**TRAES_3BF079100070CFD_c1 (Triosephosphate isomerase, cytosolic), Triticum aestivum [A0A077RSI3]**

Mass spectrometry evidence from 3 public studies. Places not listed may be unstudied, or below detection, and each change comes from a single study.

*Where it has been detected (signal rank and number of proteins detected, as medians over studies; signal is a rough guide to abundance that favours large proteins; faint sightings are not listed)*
• root — no. 43 of 6100 (1 study)
• leaf — no. 820 of 4100 (1 study)

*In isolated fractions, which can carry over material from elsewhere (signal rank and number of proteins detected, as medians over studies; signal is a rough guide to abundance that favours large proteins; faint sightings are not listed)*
• grain flour, albumin/globulin extract — no. 120 of 430 (1 study)